EF2 (Elongation factor 2), Salmo salar

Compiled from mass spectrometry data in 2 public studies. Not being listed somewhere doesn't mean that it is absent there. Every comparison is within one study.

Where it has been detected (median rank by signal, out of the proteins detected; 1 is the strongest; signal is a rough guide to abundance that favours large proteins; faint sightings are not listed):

- pituitary gland [#40 of 9400 (1 study)]
- telencephalon [#110 of 9700 (1 study)]
- skin mucus [#37 of 860 (1 study)]
- medulla oblongata [#140 of 9100 (1 study)]
- cerebellum [#140 of 9300 (1 study)]
- optic tectum [#150 of 9400 (1 study)]